Protein content of human neural stem cells after 14 days of neuronal differentiation (rows 1–313 of 6896)

Human neural stem cells were differentiated for 14 days in N2B27 medium with BDNF and laminin. Phosphate-buffered saline was added three times a week as the control for a parallel treatment with placental extracellular vesicles. Whole-cell lysates were analysed by label-free data-independent mass spectrometry.

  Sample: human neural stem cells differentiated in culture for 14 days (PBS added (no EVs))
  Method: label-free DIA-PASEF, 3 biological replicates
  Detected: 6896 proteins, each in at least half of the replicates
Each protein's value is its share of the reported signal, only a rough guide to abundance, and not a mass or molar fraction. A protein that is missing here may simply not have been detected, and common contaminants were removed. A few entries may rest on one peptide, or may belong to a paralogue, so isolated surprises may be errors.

| Symbol | Accession | Description | Abundance (%) |
| --- | --- | --- | --- |
| H2AZ1/H2AZ2 | P0C0S5 | Histone H2A.Z | 1.7 |
| H4C1 | P62805 | Histone H4 | 1.6 |
| ACTB/ACTG1 | P60709 | Actin, cytoplasmic 1 | 1.5 |
| TUBA1C | Q9BQE3 | Tubulin alpha-1C chain | 0.98 |
| TUBB | P07437 | Tubulin beta chain | 0.88 |
| EEF1A2 | Q05639 | Elongation factor 1-alpha 2 | 0.87 |
| TUBB3 | Q13509 | Tubulin beta-3 chain | 0.81 |
| H1-4/H1-3/H1-2 | P10412 | Histone H1.4 | 0.73 |
| HSPA8 | P11142 | Heat shock cognate 71 kDa protein | 0.73 |
| PPIA | P62937 | Peptidyl-prolyl cis-trans isomerase A | 0.71 |
| HSP90AB1 | P08238 | Heat shock protein HSP 90-beta | 0.69 |
| HNRNPA2B1 | P22626 | Heterogeneous nuclear ribonucleoproteins A2/B1 | 0.67 |
| H2BC12/H2BC12L/H2BC5/… | O60814 | Histone H2B type 1-K | 0.66 |
| CALM1/CALM2/CALM3 | P0DP23 | Calmodulin-1 | 0.59 |
| CRMP1 | Q14194 | Dihydropyrimidinase-related protein 1 | 0.58 |
| CKB | P12277 | Creatine kinase B-type | 0.57 |
| VIM | P08670 | Vimentin | 0.54 |
| GAPDH | P04406 | Glyceraldehyde-3-phosphate dehydrogenase | 0.54 |
| CRABP1 | P29762 | Cellular retinoic acid-binding protein 1 | 0.53 |
| ATP5F1A | P25705 | ATP synthase F(1) complex subunit alpha, mitochondrial | 0.46 |
| LDHB | P07195 | L-lactate dehydrogenase B chain | 0.46 |
| H1-5 | P16401 | Histone H1.5 | 0.43 |
| DPYSL3 | Q14195 | Dihydropyrimidinase-related protein 3 | 0.43 |
| YWHAE | P62258 | 14-3-3 protein epsilon | 0.4 |
| GNAO1 | P09471 | Guanine nucleotide-binding protein G(o) subunit alpha | 0.38 |
| PKM | P14618 | Pyruvate kinase PKM | 0.37 |
| H2BC26 | Q8N257 | Histone H2B type 3-B | 0.37 |
| STMN1 | P16949 | Stathmin | 0.37 |
| CFL1 | P23528 | Cofilin-1 | 0.36 |
| YWHAZ | P63104 | 14-3-3 protein zeta/delta | 0.36 |
| RAN | P62826 | GTP-binding nuclear protein Ran | 0.36 |
| TUBB2B | Q9BVA1 | Tubulin beta-2B chain | 0.35 |
| ENO1 | P06733 | Alpha-enolase | 0.35 |
| DPYSL2 | Q16555 | Dihydropyrimidinase-related protein 2 | 0.34 |
| INA | Q16352 | Alpha-internexin | 0.34 |
| PCBP2 | Q15366 | Poly(rC)-binding protein 2 | 0.33 |
| PCBP1 | Q15365 | Poly(rC)-binding protein 1 | 0.33 |
| HNRNPA1 | P09651 | Heterogeneous nuclear ribonucleoprotein A1 | 0.32 |
| HNRNPH1 | P31943 | Heterogeneous nuclear ribonucleoprotein H | 0.3 |
| RTN4 | Q9NQC3 | Reticulon-4 | 0.3 |
| HNRNPC | P07910 | Heterogeneous nuclear ribonucleoproteins C1/C2 | 0.29 |
| TUBB4A | P04350 | Tubulin beta-4A chain | 0.28 |
| HSP90AA1 | P07900 | Heat shock protein HSP 90-alpha | 0.27 |
| MDH2 | P40926 | Malate dehydrogenase, mitochondrial | 0.27 |
| ATP5F1B | P06576 | ATP synthase F(1) complex subunit beta, mitochondrial | 0.26 |
| PFN1 | P07737 | Profilin-1 | 0.25 |
| HSP90B1 | P14625 | Endoplasmin | 0.25 |
| HNRNPU | Q00839 | Heterogeneous nuclear ribonucleoprotein U | 0.25 |
| DCX | O43602 | Neuronal migration protein doublecortin | 0.24 |
| RAB1B | Q9H0U4 | Ras-related protein Rab-1B | 0.24 |
| MACROH2A2 | Q9P0M6 | Core histone macro-H2A.2 | 0.24 |
| ATP1B1 | P05026 | Sodium/potassium-transporting ATPase subunit beta-1 | 0.24 |
| RAB15 | P59190 | Ras-related protein Rab-15 | 0.24 |
| SFPQ | P23246 | Splicing factor, proline- and glutamine-rich | 0.23 |
| HNRNPK | P61978 | Heterogeneous nuclear ribonucleoprotein K | 0.23 |
| MAP1B | P46821 | Microtubule-associated protein 1B | 0.23 |
| HSPA5 | P11021 | Endoplasmic reticulum chaperone BiP | 0.23 |
| PRDX2 | P32119 | Peroxiredoxin-2 | 0.22 |
| HSPE1 | P61604 | 10 kDa heat shock protein, mitochondrial | 0.22 |
| PRDX1 | Q06830 | Peroxiredoxin-1 | 0.22 |
| VDAC2 | P45880 | Non-selective voltage-gated ion channel VDAC2 | 0.22 |
| DDX17 | Q92841 | Probable ATP-dependent RNA helicase DDX17 | 0.22 |
| EEF1G | P26641 | Elongation factor 1-gamma | 0.22 |
| TRAP1 | Q12931 | Heat shock protein 75 kDa, mitochondrial | 0.22 |
| MIF | P14174 | Macrophage migration inhibitory factor | 0.21 |
| HNRNPD | Q14103 | Heterogeneous nuclear ribonucleoprotein D0 | 0.21 |
| TPM3 | P06753 | Tropomyosin alpha-3 chain | 0.2 |
| SET | Q01105 | Protein SET | 0.2 |
| PDIA3 | P30101 | Protein disulfide-isomerase A3 | 0.2 |
| PSAP | P07602 | Prosaposin | 0.2 |
| CCT8 | P50990 | T-complex protein 1 subunit theta | 0.2 |
| FSCN1 | Q16658 | Fascin | 0.2 |
| CAPZB | P47756 | F-actin-capping protein subunit beta | 0.19 |
| VDAC1 | P21796 | Non-selective voltage-gated ion channel VDAC1 | 0.19 |
| UBA1 | P22314 | Ubiquitin-like modifier-activating enzyme 1 | 0.19 |
| IDH2 | P48735 | Isocitrate dehydrogenase [NADP], mitochondrial | 0.19 |
| HNRNPA3 | P51991 | Heterogeneous nuclear ribonucleoprotein A3 | 0.19 |
| BASP1 | P80723 | Brain acid soluble protein 1 | 0.19 |
| FUS | P35637 | RNA-binding protein FUS | 0.19 |
| MAP2 | P11137 | Microtubule-associated protein 2 | 0.19 |
| HMGB1 | P09429 | High mobility group protein B1 | 0.19 |
| LMNB1 | P20700 | Lamin-B1 | 0.19 |
| NCAM1 | P13591 | Neural cell adhesion molecule 1 | 0.18 |
| HSPD1 | P10809 | 60 kDa heat shock protein, mitochondrial | 0.18 |
| VAT1 | Q99536 | Synaptic vesicle membrane protein VAT-1 homolog | 0.18 |
| H3-7 | Q5TEC6 | Histone H3-7 | 0.18 |
| PEBP1 | P30086 | Phosphatidylethanolamine-binding protein 1 | 0.18 |
| SLC25A3 | Q00325 | Solute carrier family 25 member 3 | 0.17 |
| RPS3 | P23396 | Small ribosomal subunit protein uS3 | 0.17 |
| YWHAG | P61981 | 14-3-3 protein gamma | 0.17 |
| PLD3 | Q8IV08 | 5'-3' exonuclease PLD3 | 0.17 |
| KHDRBS1 | Q07666 | KH domain-containing, RNA-binding, signal transduction-associated protein 1 | 0.17 |
| RPS27A | P62979 | Ubiquitin-ribosomal protein eS31 fusion protein | 0.16 |
| VCP | P55072 | Transitional endoplasmic reticulum ATPase | 0.16 |
| PPIB | P23284 | Peptidyl-prolyl cis-trans isomerase B | 0.16 |
| PARK7 | Q99497 | Parkinson disease protein 7 | 0.16 |
| STMN2 | Q93045 | Stathmin-2 | 0.16 |
| GNB2 | P62879 | Guanine nucleotide-binding protein G(I)/G(S)/G(T) subunit beta-2 | 0.16 |
| ARF3/ARF1 | P61204 | ADP-ribosylation factor 3 | 0.16 |
| PDIA6 | Q15084 | Protein disulfide-isomerase A6 | 0.16 |
| DPYSL5 | Q9BPU6 | Dihydropyrimidinase-related protein 5 | 0.15 |
| TRIM28 | Q13263 | Transcription intermediary factor 1-beta | 0.15 |
| RPS25 | P62851 | Small ribosomal subunit protein eS25 | 0.15 |
| RBMX | P38159 | RNA-binding motif protein, X chromosome | 0.15 |
| XRCC6 | P12956 | X-ray repair cross-complementing protein 6 | 0.15 |
| EEF1A1/EEF1A1P5 | P68104 | Elongation factor 1-alpha 1 | 0.15 |
| STIP1 | P31948 | Stress-induced-phosphoprotein 1 | 0.15 |
| HNRNPR | O43390 | Heterogeneous nuclear ribonucleoprotein R | 0.15 |
| PGK1 | P00558 | Phosphoglycerate kinase 1 | 0.15 |
| ILF3 | Q12906 | Interleukin enhancer-binding factor 3 | 0.14 |
| CALR | P27797 | Calreticulin | 0.14 |
| RHOA | P61586 | Transforming protein RhoA | 0.14 |
| IDH1 | O75874 | Isocitrate dehydrogenase [NADP] cytoplasmic | 0.14 |
| GDI2 | P50395 | Rab GDP dissociation inhibitor beta | 0.14 |
| TMPO | P42166 | Lamina-associated polypeptide 2, isoform alpha | 0.14 |
| APEX1 | P27695 | DNA repair nuclease/redox regulator APEX1 | 0.14 |
| NES | P48681 | Nestin | 0.14 |
| GDI1 | P31150 | Rab GDP dissociation inhibitor alpha | 0.14 |
| PGD | P52209 | 6-phosphogluconate dehydrogenase, decarboxylating | 0.14 |
| TPM4 | P67936 | Tropomyosin alpha-4 chain | 0.13 |
| SLC25A5 | P05141 | ADP/ATP translocase 2 | 0.13 |
| SRSF4 | Q08170 | Serine/arginine-rich splicing factor 4 | 0.13 |
| ACTBL2 | Q562R1 | Beta-actin-like protein 2 | 0.13 |
| TUBA3E | Q6PEY2 | Tubulin alpha-3E chain | 0.13 |
| PRDX6 | P30041 | Peroxiredoxin-6 | 0.13 |
| NONO | Q15233 | Non-POU domain-containing octamer-binding protein | 0.13 |
| PGRMC1 | O00264 | Membrane-associated progesterone receptor component 1 | 0.13 |
| DDX39B | Q13838 | Spliceosome RNA helicase DDX39B | 0.13 |
| HSPA9 | P38646 | Stress-70 protein, mitochondrial | 0.12 |
| MDH1 | P40925 | Malate dehydrogenase, cytoplasmic | 0.12 |
| PRDX5 | P30044 | Peroxiredoxin-5, mitochondrial | 0.12 |
| HNRNPAB | Q99729 | Heterogeneous nuclear ribonucleoprotein A/B | 0.12 |
| RPSA | P08865 | Small ribosomal subunit protein uS2 | 0.12 |
| ALDOA | P04075 | Fructose-bisphosphate aldolase A | 0.12 |
| CAP1 | Q01518 | Adenylyl cyclase-associated protein 1 | 0.12 |
| ARF4 | P18085 | ADP-ribosylation factor 4 | 0.12 |
| EEF2 | P13639 | Elongation factor 2 | 0.12 |
| CCT3 | P49368 | T-complex protein 1 subunit gamma | 0.12 |
| DHX9 | Q08211 | ATP-dependent RNA helicase A | 0.12 |
| IGF2BP1 | Q9NZI8 | Insulin-like growth factor 2 mRNA-binding protein 1 | 0.12 |
| YWHAQ | P27348 | 14-3-3 protein theta | 0.12 |
| ATP1A1 | P05023 | Sodium/potassium-transporting ATPase subunit alpha-1 | 0.12 |
| GNG2 | P59768 | Guanine nucleotide-binding protein G(I)/G(S)/G(O) subunit gamma-2 | 0.12 |
| YWHAB | P31946 | 14-3-3 protein beta/alpha | 0.12 |
| NEFM | P07197 | Neurofilament medium polypeptide | 0.12 |
| MYH10 | P35580 | Myosin-10 | 0.12 |
| HNRNPDL | O14979 | Heterogeneous nuclear ribonucleoprotein D-like | 0.11 |
| ATP1A3 | P13637 | Sodium/potassium-transporting ATPase subunit alpha-3 | 0.11 |
| GSTP1 | P09211 | Glutathione S-transferase P | 0.11 |
| HNRNPM | P52272 | Heterogeneous nuclear ribonucleoprotein M | 0.11 |
| RAC1 | P63000 | Ras-related C3 botulinum toxin substrate 1 | 0.11 |
| EIF4A1 | P60842 | Eukaryotic initiation factor 4A-I | 0.11 |
| PAFAH1B3 | Q15102 | Platelet-activating factor acetylhydrolase IB subunit alpha1 | 0.11 |
| DPYSL4 | O14531 | Dihydropyrimidinase-related protein 4 | 0.11 |
| SUMO3/SUMO2/SUMO4 | P55854 | Small ubiquitin-related modifier 3 | 0.11 |
| MACROH2A1 | O75367 | Core histone macro-H2A.1 | 0.11 |
| HNRNPL | P14866 | Heterogeneous nuclear ribonucleoprotein L | 0.11 |
| RPL22 | P35268 | Large ribosomal subunit protein eL22 | 0.11 |
| TPI1 | P60174 | Triosephosphate isomerase | 0.11 |
| GANAB | Q14697 | Neutral alpha-glucosidase AB | 0.11 |
| HMGB2 | P26583 | High mobility group protein B2 | 0.1 |
| FUBP1 | Q96AE4 | Far upstream element-binding protein 1 | 0.1 |
| DBN1 | Q16643 | Drebrin | 0.1 |
| TUBB4B | P68371 | Tubulin beta-4B chain | 0.1 |
| GNAI2 | P04899 | Guanine nucleotide-binding protein G(i) subunit alpha-2 | 0.1 |
| UBE2N | P61088 | Ubiquitin-conjugating enzyme E2 N | 0.1 |
| PTMS | P20962 | Parathymosin | 0.1 |
| ACAT2 | Q9BWD1 | Acetyl-CoA acetyltransferase, cytosolic | 0.1 |
| GOT2 | P00505 | Aspartate aminotransferase, mitochondrial | 0.1 |
| CCT6A | P40227 | T-complex protein 1 subunit zeta | 0.099 |
| UCHL1 | P09936 | Ubiquitin carboxyl-terminal hydrolase isozyme L1 | 0.099 |
| PTGES3 | Q15185 | Prostaglandin E synthase 3 | 0.099 |
| MARCKS | P29966 | Myristoylated alanine-rich C-kinase substrate | 0.099 |
| RPS14 | P62263 | Small ribosomal subunit protein uS11 | 0.098 |
| RAB7A | P51149 | Ras-related protein Rab-7a | 0.098 |
| RPL27A | P46776 | Large ribosomal subunit protein uL15 | 0.097 |
| RAB11B | Q15907 | Ras-related protein Rab-11B | 0.097 |
| TAGLN3 | Q9UI15 | Transgelin-3 | 0.096 |
| MATR3 | P43243 | Matrin-3 | 0.095 |
| DDAH2 | O95865 | Putative hydrolase DDAH2 | 0.095 |
| NME1 | P15531 | Nucleoside diphosphate kinase A | 0.094 |
| ARHGDIA | P52565 | Rho GDP-dissociation inhibitor 1 | 0.093 |
| MT-CO2 | P00403 | Cytochrome c oxidase subunit 2 | 0.093 |
| CANX | P27824 | Calnexin | 0.092 |
| ADH5 | P11766 | Alcohol dehydrogenase class-3 | 0.092 |
| PDIA4 | P13667 | Protein disulfide-isomerase A4 | 0.092 |
| TCP1 | P17987 | T-complex protein 1 subunit alpha | 0.091 |
| SRSF3 | P84103 | Serine/arginine-rich splicing factor 3 | 0.091 |
| GAP43 | P17677 | Neuromodulin | 0.09 |
| SRSF1 | Q07955 | Serine/arginine-rich splicing factor 1 | 0.09 |
| PGAM1 | P18669 | Phosphoglycerate mutase 1 | 0.09 |
| DYNC1H1 | Q14204 | Cytoplasmic dynein 1 heavy chain 1 | 0.089 |
| CKAP4 | Q07065 | Cytoskeleton-associated protein 4 | 0.089 |
| TXN | P10599 | Thioredoxin | 0.088 |
| PHGDH | O43175 | D-3-phosphoglycerate dehydrogenase | 0.088 |
| ANXA5 | P08758 | Annexin A5 | 0.087 |
| TKT | P29401 | Transketolase | 0.087 |
| FABP7 | O15540 | Fatty acid-binding protein, brain | 0.086 |
| ARPC4 | P59998 | Actin-related protein 2/3 complex subunit 4 | 0.085 |
| VDAC3 | Q9Y277 | Non-selective voltage-gated ion channel VDAC3 | 0.085 |
| TMEM97 | Q5BJF2 | Sigma intracellular receptor 2 | 0.084 |
| PHB1 | P35232 | Prohibitin 1 | 0.084 |
| RPL23A | P62750 | Large ribosomal subunit protein uL23 | 0.083 |
| RACK1 | P63244 | Small ribosomal subunit protein RACK1 | 0.082 |
| HNRNPH3 | P31942 | Heterogeneous nuclear ribonucleoprotein H3 | 0.081 |
| RPLP0 | P05388 | Large ribosomal subunit protein uL10 | 0.081 |
| HMGB3 | O15347 | High mobility group protein B3 | 0.081 |
| ANP32A | P39687 | Acidic leucine-rich nuclear phosphoprotein 32 family member A | 0.081 |
| RPS9 | P46781 | Small ribosomal subunit protein uS4 | 0.08 |
| RPS18 | P62269 | Small ribosomal subunit protein uS13 | 0.08 |
| CLTC | Q00610 | Clathrin heavy chain 1 | 0.08 |
| ST13 | P50502 | Hsc70-interacting protein | 0.08 |
| FASN | P49327 | Fatty acid synthase | 0.079 |
| ATP5MG | O75964 | ATP synthase F(0) complex subunit g, mitochondrial | 0.079 |
| SRSF2 | Q01130 | Serine/arginine-rich splicing factor 2 | 0.078 |
| CYB5R3 | P00387 | NADH-cytochrome b5 reductase 3 | 0.078 |
| RPLP2 | P05387 | Large ribosomal subunit protein P2 | 0.078 |
| DDX5 | P17844 | Probable ATP-dependent RNA helicase DDX5 | 0.078 |
| NIPSNAP1 | Q9BPW8 | Protein NipSnap homolog 1 | 0.078 |
| YWHAH | Q04917 | 14-3-3 protein eta | 0.077 |
| RAB2A | P61019 | Ras-related protein Rab-2A | 0.077 |
| NPM1 | P06748 | Nucleophosmin | 0.077 |
| HDAC2 | Q92769 | Histone deacetylase 2 | 0.076 |
| CTSD | P07339 | Cathepsin D | 0.076 |
| PAICS | P22234 | Bifunctional phosphoribosylaminoimidazole carboxylase/phosphoribosylaminoimidazole succinocarboxamide synthetase | 0.075 |
| CS | O75390 | Citrate synthase, mitochondrial | 0.075 |
| CCT2 | P78371 | T-complex protein 1 subunit beta | 0.075 |
| COTL1 | Q14019 | Coactosin-like protein | 0.075 |
| CCT7 | Q99832 | T-complex protein 1 subunit eta | 0.074 |
| LMNB2 | Q03252 | Lamin-B2 | 0.074 |
| API5 | Q9BZZ5 | Apoptosis inhibitor 5 | 0.074 |
| FDPS | P14324 | Farnesyl pyrophosphate synthase | 0.074 |
| ILF2 | Q12905 | Interleukin enhancer-binding factor 2 | 0.073 |
| PAFAH1B1 | P43034 | Platelet-activating factor acetylhydrolase IB subunit beta | 0.073 |
| XRCC5 | P13010 | X-ray repair cross-complementing protein 5 | 0.073 |
| FLNA | P21333 | Filamin-A | 0.072 |
| RPN1 | P04843 | Dolichyl-diphosphooligosaccharide--protein glycosyltransferase subunit 1 | 0.072 |
| RPS6 | P62753 | Small ribosomal subunit protein eS6 | 0.072 |
| CCT4 | P50991 | T-complex protein 1 subunit delta | 0.072 |
| SMARCC2 | Q8TAQ2 | SWI/SNF complex subunit SMARCC2 | 0.071 |
| COX4I1 | P13073 | Cytochrome c oxidase subunit 4 isoform 1, mitochondrial | 0.071 |
| CAPZA1 | P52907 | F-actin-capping protein subunit alpha-1 | 0.071 |
| UBE2I | P63279 | SUMO-conjugating enzyme UBC9 | 0.071 |
| ERP29 | P30040 | Endoplasmic reticulum resident protein 29 | 0.07 |
| PSMA1 | P25786 | Proteasome subunit alpha type-1 | 0.07 |
| MYL9 | P24844 | Myosin regulatory light polypeptide 9 | 0.07 |
| RPL23 | P62829 | Large ribosomal subunit protein uL14 | 0.07 |
| PHB2 | Q99623 | Prohibitin-2 | 0.07 |
| SLC25A4 | P12235 | ADP/ATP translocase 1 | 0.069 |
| CNN3 | Q15417 | Calponin-3 | 0.069 |
| ELAVL1 | Q15717 | ELAV-like protein 1 | 0.068 |
| TUFM | P49411 | Elongation factor Tu, mitochondrial | 0.068 |
| EEF1D | P29692 | Elongation factor 1-delta | 0.068 |
| RUVBL1 | Q9Y265 | RuvB-like 1 | 0.068 |
| RPS19 | P39019 | Small ribosomal subunit protein eS19 | 0.067 |
| GNAS | P63092 | Guanine nucleotide-binding protein G(s) subunit alpha isoforms short | 0.067 |
| NCL | P19338 | Nucleolin | 0.067 |
| ABAT | P80404 | 4-aminobutyrate aminotransferase, mitochondrial | 0.067 |
| NOVA1 | P51513 | RNA-binding protein Nova-1 | 0.066 |
| HDGF | P51858 | Hepatoma-derived growth factor | 0.066 |
| ANXA2 | P07355 | Annexin A2 | 0.066 |
| SRSF7 | Q16629 | Serine/arginine-rich splicing factor 7 | 0.066 |
| MARCKSL1 | P49006 | MARCKS-related protein | 0.066 |
| SARNP | P82979 | SAP domain-containing ribonucleoprotein | 0.065 |
| HNRNPH2 | P55795 | Heterogeneous nuclear ribonucleoprotein H2 | 0.064 |
| ACOT7 | O00154 | Cytosolic acyl coenzyme A thioester hydrolase | 0.064 |
| RPL11 | P62913 | Large ribosomal subunit protein uL5 | 0.064 |
| RPS8 | P62241 | Small ribosomal subunit protein eS8 | 0.064 |
| PSIP1 | O75475 | PC4 and SFRS1-interacting protein | 0.063 |
| PSMA7 | O14818 | Proteasome subunit alpha type-7 | 0.063 |
| PRKCSH | P14314 | Glucosidase 2 subunit beta | 0.063 |
| CAND1 | Q86VP6 | Cullin-associated NEDD8-dissociated protein 1 | 0.063 |
| ARL8B | Q9NVJ2 | ADP-ribosylation factor-like protein 8B | 0.063 |
| SNRPF | P62306 | Small nuclear ribonucleoprotein F | 0.063 |
| ELAVL2 | Q12926 | ELAV-like protein 2 | 0.063 |
| ATP5PO | P48047 | ATP synthase peripheral stalk subunit OSCP, mitochondrial | 0.062 |
| MYL6 | P60660 | Myosin light polypeptide 6 | 0.062 |
| TTYH3 | Q9C0H2 | Protein tweety homolog 3 | 0.062 |
| ACTR2 | P61160 | Actin-related protein 2 | 0.062 |
| PARP1 | P09874 | Poly [ADP-ribose] polymerase 1 | 0.062 |
| HSPA4 | P34932 | Heat shock 70 kDa protein 4 | 0.062 |
| SPTAN1 | Q13813 | Spectrin alpha chain, non-erythrocytic 1 | 0.062 |
| FDFT1 | P37268 | Squalene synthase | 0.062 |
| MAPRE1 | Q15691 | Microtubule-associated protein RP/EB family member 1 | 0.061 |
| ALDH7A1 | P49419 | Alpha-aminoadipic semialdehyde dehydrogenase | 0.061 |
| SNRPD3 | P62318 | Small nuclear ribonucleoprotein Sm D3 | 0.061 |
| HMGCS1 | Q01581 | Hydroxymethylglutaryl-CoA synthase, cytoplasmic | 0.06 |
| ARF5 | P84085 | ADP-ribosylation factor 5 | 0.06 |
| PRKDC | P78527 | DNA-dependent protein kinase catalytic subunit | 0.06 |
| TPM1 | P09493 | Tropomyosin alpha-1 chain | 0.06 |
| RPL13 | P26373 | Large ribosomal subunit protein eL13 | 0.06 |
| LRRC59 | Q96AG4 | Leucine-rich repeat-containing protein 59 | 0.06 |
| SERPINH1 | P50454 | Serpin H1 | 0.059 |
| PRPH | P41219 | Peripherin | 0.059 |
| PPP2R1A | P30153 | Serine/threonine-protein phosphatase 2A 65 kDa regulatory subunit A alpha isoform | 0.059 |
| COX5B | P10606 | Cytochrome c oxidase subunit 5B, mitochondrial | 0.059 |
| SUB1 | P53999 | Activated RNA polymerase II transcriptional coactivator p15 | 0.059 |
| SEPTIN7 | Q16181 | Septin-7 | 0.059 |
| RUFY3 | Q7L099 | Protein RUFY3 | 0.059 |
| SOD1 | P00441 | Superoxide dismutase [Cu-Zn] | 0.058 |
| RALY | Q9UKM9 | RNA-binding protein Raly | 0.058 |
| ACBD5 | Q5T8D3 | Acyl-CoA-binding domain-containing protein 5 | 0.058 |
| KIF5B | P33176 | Kinesin-1 heavy chain | 0.058 |
| GNAI3 | P08754 | Guanine nucleotide-binding protein G(i) subunit alpha-3 | 0.058 |
| P4HB | P07237 | Protein disulfide-isomerase | 0.058 |
| RBBP7 | Q16576 | Histone-binding protein RBBP7 | 0.058 |
| UQCRC1 | P31930 | Cytochrome b-c1 complex subunit 1, mitochondrial | 0.058 |
| FKBP2 | P26885 | Peptidyl-prolyl cis-trans isomerase FKBP2 | 0.058 |
| DCLK1 | O15075 | Serine/threonine-protein kinase DCLK1 | 0.057 |
| NEFL | P07196 | Neurofilament light polypeptide | 0.057 |
| ACTR1A | P61163 | Alpha-centractin | 0.057 |
| KHSRP | Q92945 | Far upstream element-binding protein 2 | 0.057 |
| TBCA | O75347 | Tubulin-specific chaperone A | 0.057 |

Alongside housekeeping proteins, neuronal proteins rank high: tubulin beta-3, CRMP1 and DPYSL3, stathmin, alpha-internexin and doublecortin. Vimentin is still abundant, in keeping with a mixed culture of neurons, glia and remaining progenitors.